Title: Pseudomonas putida sucD (Succinate--CoA ligase)

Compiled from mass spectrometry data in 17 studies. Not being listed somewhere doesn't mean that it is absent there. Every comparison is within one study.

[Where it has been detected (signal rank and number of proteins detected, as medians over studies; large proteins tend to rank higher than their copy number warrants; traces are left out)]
• cultured cells | no. 26 of 2000 (16 studies, middle half 19 to 39)

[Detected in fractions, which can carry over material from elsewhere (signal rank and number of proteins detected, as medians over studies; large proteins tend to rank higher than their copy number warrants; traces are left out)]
• cultured cells, membranes | no. 55 of 2400 (1 study)

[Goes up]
• 2-aminoethylphosphonate as sole phosphorus source vs low phosphate [membrane-enriched fraction of cultured Pseudomonas putida BIRD-1 ΔaepXVW mutant cells]: 2.1× (n=3)
• p-coumarate added to D-alanine and L-malate vs D-alanine and L-malate alone [engineered Pseudomonas putida KT2440 strain grown in M9 minimal medium]: 1.8× (n=3)
• acetate-evolved clone vs parental strain, both grown in 100 mM acetate [genome-reduced Pseudomonas putida KT2440 SEM1.4 cells grown on acetate minimal medium]: 2.9× (n=4)

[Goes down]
• glucose with acetate vs glucose alone [Pseudomonas putida KT2440 wild-type strain cultures]: 1.9× (n=3)
• CRISPRi of PP_0812, PP_1769 vs control strain [Pseudomonas putida KT2440 isoprenol-producing CRISPRi strains]: 1.9× (n=3)
• CRISPRi of PP_0812, PP_4189 vs control strain [Pseudomonas putida KT2440 isoprenol-producing CRISPRi strains]: 2.6× (n=3)
• CRISPRi of PP_0813, PP_0814 vs control strain [Pseudomonas putida KT2440 isoprenol-producing CRISPRi strains]: 1.9× (n=3)
• CRISPRi of PP_0813, PP_0815, PP_1317 vs control strain [Pseudomonas putida KT2440 isoprenol-producing CRISPRi strains]: 1.7× (n=3)
• CRISPRi PP_0368/PP_0812/PP_1769 array vs control strain [Pseudomonas putida KT2440 cultures carrying CRISPRi gRNA arrays]: 3× (n=3)
• CRISPRi PP_0368+PP_0437 vs control strain [Pseudomonas putida KT2440 CRISPRi strains engineered for isoprenol production]: 1.8× (n=3)
• CRISPRi PP_0368+PP_0528+PP_0812 vs control strain [Pseudomonas putida KT2440 CRISPRi strains engineered for isoprenol production]: 3.8× (n=3)
• CRISPRi PP_0368+PP_0751+PP_0812+PP_0815 vs control strain [Pseudomonas putida KT2440 CRISPRi strains engineered for isoprenol production]: 3.5× (n=3)
• CRISPRi PP_0368+PP_0751+PP_0812 vs control strain [Pseudomonas putida KT2440 CRISPRi strains engineered for isoprenol production]: 3.5× (n=3); this study has 17 more such comparisons
• CRISPRi array targeting PP_0368, PP_0528, PP_0751, PP_0815 vs control strain [Pseudomonas putida KT2440 engineered strains for isoprenol production]: 2.1× (n=3)
• acetate vs glucose as sole carbon source [rhamnolipid-producing Pseudomonas putida JAG1 (KT2440 derivative) cells grown in M9 mineral medium]: 1.7× (n=5)